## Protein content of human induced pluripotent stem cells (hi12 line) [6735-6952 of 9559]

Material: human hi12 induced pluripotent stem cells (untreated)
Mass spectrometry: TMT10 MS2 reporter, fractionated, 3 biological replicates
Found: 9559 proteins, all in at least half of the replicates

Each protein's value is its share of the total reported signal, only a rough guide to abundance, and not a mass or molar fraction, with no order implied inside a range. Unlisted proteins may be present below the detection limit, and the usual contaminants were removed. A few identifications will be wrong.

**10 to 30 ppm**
{"symbol": "ABCD1", "name": "ATP-binding cassette sub-family D member 1"}
{"symbol": "ABCD4", "name": "Lysosomal cobalamin transporter ABCD4"}
{"symbol": "ADAMTS19", "name": "A disintegrin and metalloproteinase with thrombospondin motifs 19"}
{"symbol": "AGA", "name": "N(4)-(beta-N-acetylglucosaminyl)-L-asparaginase"}
{"symbol": "AK5", "name": "Adenylate kinase isoenzyme 5"}
{"symbol": "ALKBH1", "name": "Nucleic acid dioxygenase ALKBH1"}
{"symbol": "ANAPC16", "name": "Anaphase-promoting complex subunit 16"}
{"symbol": "ARHGEF26", "name": "Rho guanine nucleotide exchange factor 26"}
{"symbol": "ARHGEF9", "name": "Rho guanine nucleotide exchange factor 9"}
{"symbol": "ATRIP", "name": "ATR-interacting protein"}
{"symbol": "ATXN1L", "name": "Ataxin-1-like"}
{"symbol": "AURKAIP1", "name": "Small ribosomal subunit protein mS38"}
{"symbol": "B3GALT6", "name": "Beta-1,3-galactosyltransferase 6"}
{"symbol": "B3GLCT", "name": "Beta-1,3-glucosyltransferase"}
{"symbol": "BBS7", "name": "BBSome complex member BBS7"}
{"symbol": "BLOC1S5", "name": "Biogenesis of lysosome-related organelles complex 1 subunit 5"}
{"symbol": "BORCS7", "name": "BLOC-1-related complex subunit 7"}
{"symbol": "BRI3BP", "name": "BRI3-binding protein"}
{"symbol": "C3orf33", "name": "Protein C3orf33"}
{"symbol": "CAPN15", "name": "Calpain-15"}
{"symbol": "CARS", "name": ""}
{"symbol": "CASD1", "name": "N-acetylneuraminate (7)9-O-acetyltransferase"}
{"symbol": "CBR3", "name": "Carbonyl reductase [NADPH] 3"}
{"symbol": "CCDC102A", "name": "Coiled-coil domain-containing protein 102A"}
{"symbol": "CDC26", "name": "Anaphase-promoting complex subunit CDC26"}
{"symbol": "CDK10", "name": "Cyclin-dependent kinase 10"}
{"symbol": "CEP120", "name": "Centrosomal protein of 120 kDa"}
{"symbol": "CEP152", "name": "Centrosomal protein of 152 kDa"}
{"symbol": "CERS6", "name": "Ceramide synthase 6"}
{"symbol": "CFAP97", "name": "Cilia- and flagella-associated protein 97"}
{"symbol": "CHCHD1", "name": "Small ribosomal subunit protein mS37"}
{"symbol": "CHTF8", "name": "Chromosome transmission fidelity protein 8 homolog"}
{"symbol": "CLCN6", "name": "H(+)/Cl(-) exchange transporter 6"}
{"symbol": "CLK3", "name": "Dual specificity protein kinase CLK3"}
{"symbol": "CMTM6", "name": "CKLF-like MARVEL transmembrane domain-containing protein 6"}
{"symbol": "CNTNAP2", "name": "Contactin-associated protein-like 2"}
{"symbol": "COBLL1", "name": "Cordon-bleu protein-like 1"}
{"symbol": "COPS8", "name": "COP9 signalosome complex subunit 8"}
{"symbol": "CORO2B", "name": "Coronin-2B"}
{"symbol": "CPT1A", "name": "Carnitine O-palmitoyltransferase 1, liver isoform"}
{"symbol": "CPXM1", "name": "Probable carboxypeptidase X1"}
{"symbol": "CRIPTO/CRIPTO3", "name": "Protein Cripto"}
{"symbol": "CTIF", "name": "CBP80/20-dependent translation initiation factor"}
{"symbol": "CTU1", "name": "Cytoplasmic tRNA 2-thiolation protein 1"}
{"symbol": "CYLD", "name": "Ubiquitin carboxyl-terminal hydrolase CYLD"}
{"symbol": "DDX25", "name": "ATP-dependent RNA helicase DDX25"}
{"symbol": "DFFB", "name": "DNA fragmentation factor subunit beta"}
{"symbol": "DIRAS1", "name": "GTP-binding protein Di-Ras1"}
{"symbol": "DIS3L", "name": "DIS3-like exonuclease 1"}
{"symbol": "DNAJA4", "name": "DnaJ homolog subfamily A member 4"}
{"symbol": "DOP1A", "name": "Protein DOP1A"}
{"symbol": "DOP1B", "name": "Protein DOP1B"}
{"symbol": "DPP8", "name": "Dipeptidyl peptidase 8"}
{"symbol": "EEF1AKMT2", "name": "EEF1A lysine methyltransferase 2"}
{"symbol": "EIF1B", "name": "Eukaryotic translation initiation factor 1b"}
{"symbol": "ELF1", "name": "ETS-related transcription factor Elf-1"}
{"symbol": "ELOVL4", "name": "Very long chain fatty acid elongase 4"}
{"symbol": "ENTR1", "name": "Endosome-associated-trafficking regulator 1"}
{"symbol": "ERGIC2", "name": "Endoplasmic reticulum-Golgi intermediate compartment protein 2"}
{"symbol": "FAS", "name": "Tumor necrosis factor receptor superfamily member 6"}
{"symbol": "FBXO42", "name": "F-box only protein 42"}
{"symbol": "FBXO46", "name": "F-box only protein 46"}
{"symbol": "FKBP11", "name": "Peptidyl-prolyl cis-trans isomerase FKBP11"}
{"symbol": "FOXI3/FOXI2/FOXI1", "name": "Forkhead box protein I3"}
{"symbol": "FRMD4A", "name": "FERM domain-containing protein 4A"}
{"symbol": "GFOD2", "name": "Glucose-fructose oxidoreductase domain-containing protein 2"}
{"symbol": "GGT7", "name": "Glutathione hydrolase 7"}
{"symbol": "GPR143", "name": "G-protein coupled receptor 143"}
{"symbol": "GPRC5B", "name": "G-protein coupled receptor family C group 5 member B"}
{"symbol": "GPRC5C", "name": "G-protein coupled receptor family C group 5 member C"}
{"symbol": "GPX7", "name": "Glutathione peroxidase 7"}
{"symbol": "GTF3C6", "name": "General transcription factor 3C polypeptide 6"}
{"symbol": "HID1", "name": "Protein HID1"}
{"symbol": "HVCN1", "name": "Voltage-gated hydrogen channel 1"}
{"symbol": "IFI16", "name": "Gamma-interferon-inducible protein 16"}
{"symbol": "IFT22", "name": "Intraflagellar transport protein 22 homolog"}
{"symbol": "ITGB1BP1", "name": "Integrin beta-1-binding protein 1"}
{"symbol": "JMJD7", "name": "Bifunctional peptidase and (3S)-lysyl hydroxylase JMJD7"}
{"symbol": "KAT5", "name": "Histone acetyltransferase KAT5"}
{"symbol": "KHDRBS2", "name": "KH domain-containing, RNA-binding, signal transduction-associated protein 2"}
{"symbol": "KHNYN", "name": "Protein KHNYN"}
{"symbol": "KIZ", "name": "Centrosomal protein kizuna"}
{"symbol": "LARGE1", "name": "Xylosyl- and glucuronyltransferase LARGE1"}
{"symbol": "LCMT2", "name": "tRNA wybutosine-synthesizing protein 4"}
{"symbol": "LIN9", "name": "Protein lin-9 homolog"}
{"symbol": "LPCAT2", "name": "Lysophosphatidylcholine acyltransferase 2"}
{"symbol": "LRP4", "name": "Low-density lipoprotein receptor-related protein 4"}
{"symbol": "LSM3", "name": "U6 snRNA-associated Sm-like protein LSm3"}
{"symbol": "MAP1LC3A", "name": "Microtubule-associated protein 1 light chain 3 alpha"}
{"symbol": "MAP4K2", "name": "Mitogen-activated protein kinase kinase kinase kinase 2"}
{"symbol": "MARVELD2", "name": "MARVEL domain-containing protein 2"}
{"symbol": "MAST1", "name": "Microtubule-associated serine/threonine-protein kinase 1"}
{"symbol": "MBIP", "name": "MAP3K12-binding inhibitory protein 1"}
{"symbol": "MCF2L", "name": "Guanine nucleotide exchange factor DBS"}
{"symbol": "MED13", "name": "Mediator of RNA polymerase II transcription subunit 13"}
{"symbol": "MFAP2", "name": "Microfibrillar-associated protein 2"}
{"symbol": "MGAT4B", "name": "Alpha-1,3-mannosyl-glycoprotein 4-beta-N-acetylglucosaminyltransferase B"}
{"symbol": "MIDEAS", "name": "Mitotic deacetylase-associated SANT domain protein"}
{"symbol": "MINDY2", "name": "Ubiquitin carboxyl-terminal hydrolase MINDY-2"}
{"symbol": "MLX", "name": "Max-like protein X"}
{"symbol": "MOB2", "name": "MOB kinase activator 2"}
{"symbol": "MRNIP", "name": "MRN complex-interacting protein"}
{"symbol": "MTFMT", "name": "Methionyl-tRNA formyltransferase, mitochondrial"}
{"symbol": "NACC2", "name": "Nucleus accumbens-associated protein 2"}
{"symbol": "NAP1L3", "name": "Nucleosome assembly protein 1-like 3"}
{"symbol": "NCOA1", "name": "Nuclear receptor coactivator 1"}
{"symbol": "NCS1", "name": "Neuronal calcium sensor 1"}
{"symbol": "NDRG4", "name": "Protein NDRG4"}
{"symbol": "NEIL2", "name": "Endonuclease 8-like 2"}
{"symbol": "NEK2", "name": "Serine/threonine-protein kinase Nek2"}
{"symbol": "NLGN3", "name": "Neuroligin-3"}
{"symbol": "NME6", "name": "Nucleoside diphosphate kinase 6"}
{"symbol": "NOL12", "name": "Nucleolar protein 12"}
{"symbol": "NPR2", "name": "Atrial natriuretic peptide receptor 2"}
{"symbol": "ODF2L", "name": "Protein BCAP"}
{"symbol": "PAIP2", "name": "Polyadenylate-binding protein-interacting protein 2"}
{"symbol": "PAM", "name": "Peptidyl-glycine alpha-amidating monooxygenase"}
{"symbol": "PCGF3", "name": "Polycomb group RING finger protein 3"}
{"symbol": "PDP2", "name": "[Pyruvate dehydrogenase [acetyl-transferring]]-phosphatase 2, mitochondrial"}
{"symbol": "PDPN", "name": "Podoplanin"}
{"symbol": "PEA15", "name": "Astrocytic phosphoprotein PEA-15"}
{"symbol": "PGPEP1", "name": "Pyroglutamyl-peptidase 1"}
{"symbol": "PHAF1", "name": "Phagosome assembly factor 1"}
{"symbol": "PHF20L1", "name": "PHD finger protein 20-like protein 1"}
{"symbol": "PLA2G4A", "name": "Cytosolic phospholipase A2"}
{"symbol": "PLCL2", "name": "Inactive phospholipase C-like protein 2"}
{"symbol": "PLEKHA8", "name": "Pleckstrin homology domain-containing family A member 8"}
{"symbol": "PLPP2", "name": "Phospholipid phosphatase 2"}
{"symbol": "POLR1H", "name": "DNA-directed RNA polymerase I subunit RPA12"}
{"symbol": "POLR2D", "name": "DNA-directed RNA polymerase II subunit RPB4"}
{"symbol": "POMGNT2", "name": "Protein O-linked-mannose beta-1,4-N-acetylglucosaminyltransferase 2"}
{"symbol": "PPFIBP2", "name": "Liprin-beta-2"}
{"symbol": "PREX2", "name": "Phosphatidylinositol 3,4,5-trisphosphate-dependent Rac exchanger 2 protein"}
{"symbol": "PTPMT1", "name": "Phosphatidylglycerophosphatase and protein-tyrosine phosphatase 1"}
{"symbol": "PVR", "name": "Poliovirus receptor"}
{"symbol": "RAB6B", "name": "Ras-related protein Rab-6B"}
{"symbol": "RABAC1", "name": "Prenylated Rab acceptor protein 1"}
{"symbol": "RAD54L", "name": "DNA repair and recombination protein RAD54-like"}
{"symbol": "RFK", "name": "Riboflavin kinase"}
{"symbol": "RHBDD1", "name": "Rhomboid-related protein 4"}
{"symbol": "RNASEH1", "name": "Ribonuclease H1"}
{"symbol": "RTN2", "name": "Reticulon-2"}
{"symbol": "S100A6", "name": "Protein S100-A6"}
{"symbol": "SAC3D1", "name": "SAC3 domain-containing protein 1"}
{"symbol": "SAT2", "name": "Thialysine N-epsilon-acetyltransferase"}
{"symbol": "SCAI", "name": "Protein SCAI"}
{"symbol": "SCO2", "name": "Protein SCO2 homolog, mitochondrial"}
{"symbol": "SEC14L1", "name": "SEC14-like protein 1"}
{"symbol": "SELENOT", "name": "Thioredoxin reductase-like selenoprotein T"}
{"symbol": "SEMA3A", "name": "Semaphorin-3A"}
{"symbol": "SEPTIN4", "name": "Septin-4"}
{"symbol": "SGPP1", "name": "Sphingosine-1-phosphate phosphatase 1"}
{"symbol": "SLC1A3", "name": "Excitatory amino acid transporter 1"}
{"symbol": "SLC37A4", "name": "Glucose-6-phosphate exchanger SLC37A4"}
{"symbol": "SLC38A7", "name": "Sodium-coupled neutral amino acid transporter 7"}
{"symbol": "SLIT3", "name": "Slit homolog 3 protein"}
{"symbol": "SNAPC1", "name": "snRNA-activating protein complex subunit 1"}
{"symbol": "SOX11", "name": "Transcription factor SOX-11"}
{"symbol": "SPOCK2", "name": "Testican-2"}
{"symbol": "SPOP", "name": "Speckle-type POZ protein"}
{"symbol": "SRR", "name": "Serine racemase"}
{"symbol": "SRXN1", "name": "Sulfiredoxin-1"}
{"symbol": "ST6GALNAC3", "name": "Alpha-N-acetylgalactosaminide alpha-2,6-sialyltransferase 3"}
{"symbol": "STARD3NL", "name": "STARD3 N-terminal-like protein"}
{"symbol": "STEAP3", "name": "Metalloreductase STEAP3"}
{"symbol": "SUMF1", "name": "Formylglycine-generating enzyme"}
{"symbol": "TAF1D", "name": "TATA box-binding protein-associated factor RNA polymerase I subunit D"}
{"symbol": "TAF9B", "name": "Transcription initiation factor TFIID subunit 9B"}
{"symbol": "TATDN3", "name": "Deoxyribonuclease TATDN3"}
{"symbol": "TBC1D10A", "name": "TBC1 domain family member 10A"}
{"symbol": "TBC1D31", "name": "TBC1 domain family member 31"}
{"symbol": "TCP11L1", "name": "T-complex protein 11-like protein 1"}
{"symbol": "TEX264", "name": "Testis-expressed protein 264"}
{"symbol": "TEX30", "name": "Testis-expressed protein 30"}
{"symbol": "TGFBI", "name": "Transforming growth factor-beta-induced protein ig-h3"}
{"symbol": "TIMM22", "name": "Mitochondrial import inner membrane translocase subunit Tim22"}
{"symbol": "TKT", "name": ""}
{"symbol": "TMCO3", "name": "Transmembrane and coiled-coil domain-containing protein 3"}
{"symbol": "TMEM263", "name": "Transmembrane protein 263"}
{"symbol": "TMEM68", "name": "DGAT1/2-independent enzyme synthesizing storage lipids"}
{"symbol": "TOP1MT", "name": "DNA topoisomerase I, mitochondrial"}
{"symbol": "TP53", "name": "Cellular tumor antigen p53"}
{"symbol": "TSPAN31", "name": "Tetraspanin-31"}
{"symbol": "TSPAN4", "name": "Tetraspanin-4"}
{"symbol": "TUBA8", "name": "Tubulin alpha-8 chain"}
{"symbol": "UBAC1", "name": "Ubiquitin-associated domain-containing protein 1"}
{"symbol": "UBE2B", "name": "Ubiquitin-conjugating enzyme E2 B"}
{"symbol": "UGCG", "name": "Ceramide glucosyltransferase"}
{"symbol": "UTY", "name": "Histone demethylase UTY"}
{"symbol": "VAMP4", "name": "Vesicle-associated membrane protein 4"}
{"symbol": "VMA12", "name": "Vacuolar ATPase assembly protein VMA12"}
{"symbol": "VPS37B", "name": "Vacuolar protein sorting-associated protein 37B"}
{"symbol": "VPS54", "name": "Vacuolar protein sorting-associated protein 54"}
{"symbol": "WDR20", "name": "WD repeat-containing protein 20"}
{"symbol": "WDR73", "name": "Integrator complex assembly factor WDR73"}
{"symbol": "YBEY", "name": "Endoribonuclease YbeY"}
{"symbol": "YBX2", "name": "Y-box-binding protein 2"}
{"symbol": "YIF1B", "name": "Protein YIF1B"}
{"symbol": "YIPF4", "name": "Protein YIPF4"}
{"symbol": "YIPF5", "name": "Protein YIPF5"}
{"symbol": "ZBTB33", "name": "Transcriptional regulator Kaiso"}
{"symbol": "ZBTB39", "name": "Zinc finger and BTB domain-containing protein 39"}
{"symbol": "ZBTB40", "name": "Zinc finger and BTB domain-containing protein 40"}
{"symbol": "ZBTB44", "name": "Zinc finger and BTB domain-containing protein 44"}
{"symbol": "ZBTB48", "name": "Zinc finger and BTB domain-containing protein 48"}
{"symbol": "ZCCHC10", "name": "Zinc finger CCHC domain-containing protein 10"}
{"symbol": "ZDBF2", "name": "DBF4-type zinc finger-containing protein 2"}
{"symbol": "ZDHHC3", "name": "Palmitoyltransferase ZDHHC3"}
{"symbol": "ZFX/ZFY", "name": "Zinc finger X-chromosomal protein"}
{"symbol": "ZNF141", "name": "Zinc finger protein 141"}
{"symbol": "ZNF148", "name": "Zinc finger protein 148"}
{"symbol": "ZNF414", "name": "Zinc finger protein 414"}
{"symbol": "ZNF480", "name": "Zinc finger protein 480"}
{"symbol": "ZNF623", "name": "Zinc finger protein 623"}
{"symbol": "ZNF625", "name": "Zinc finger protein 625"}
{"symbol": "ZNF652", "name": "Zinc finger protein 652"}
{"symbol": "ZNF768", "name": "Zinc finger protein 768"}
{"symbol": "ZNF808", "name": "Zinc finger protein 808"}